## cox17 (COX17 cytochrome c oxidase assembly homolog (S. cerevisiae)) in Danio rerio

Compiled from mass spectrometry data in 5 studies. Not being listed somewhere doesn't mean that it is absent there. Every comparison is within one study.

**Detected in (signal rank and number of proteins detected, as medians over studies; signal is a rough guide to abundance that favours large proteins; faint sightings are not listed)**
  endothelial cells | rank 490 of 2000 (1 study)
  heart atrium | rank 410 of 830 (1 study)
  ventricle | rank 1400 of 5000 (1 study)
  embryo | rank 1300 of 3800 (1 study)
  larval trunk | rank 1600 of 5700 (1 study)
  atrium | rank 1900 of 5300 (1 study)